== Histone H3 (H3f3a), Mus musculus [F8WI35] ==

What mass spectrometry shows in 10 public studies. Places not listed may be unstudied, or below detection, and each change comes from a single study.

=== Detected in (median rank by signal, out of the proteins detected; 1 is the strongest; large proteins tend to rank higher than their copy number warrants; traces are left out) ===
mast cells; rank 5 of 6600 (1 study)
plantaris muscle; rank 72 of 300 (1 study)
kidney (Mus musculus with Mouse kidney parvovirus); rank 210 of 2100 (1 study)
thalamus; rank 470 of 8800 (1 study)
thoracic aorta; rank 1100 of 7900 (1 study)
NSC-34 cells; rank 2300 of 6300 (1 study)
N9 microglia; rank 2800 of 6300 (1 study)
MH22a cells; rank 2900 of 6300 (1 study)
cortical astrocytes; rank 4100 of 6500 (1 study)

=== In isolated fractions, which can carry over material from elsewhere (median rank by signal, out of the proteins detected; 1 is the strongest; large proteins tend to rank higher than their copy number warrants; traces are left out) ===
K7M2 cells, extracellular vesicles; rank 7 of 700 (1 study)
cultured cancer cell lines, extracellular vesicles; rank 47 of 1400 (1 study)

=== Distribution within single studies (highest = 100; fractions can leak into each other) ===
kidney 100, liver 56, brain 33

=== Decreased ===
IgE and IL-4 vs untreated, in cultured primary mouse mast cells: 1.5-fold (n=4)
IL-4 and IL-33 vs untreated, in cultured primary mouse mast cells: 1.9-fold (n=4)
IgE, IL-4 and IL-33 vs untreated, in cultured primary mouse mast cells: 1.9-fold (n=4)

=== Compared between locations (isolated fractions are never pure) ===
kidney vs brain, in Mus musculus: 3-fold higher (n=2)
liver vs brain, in Mus musculus: 1.7-fold higher (n=2)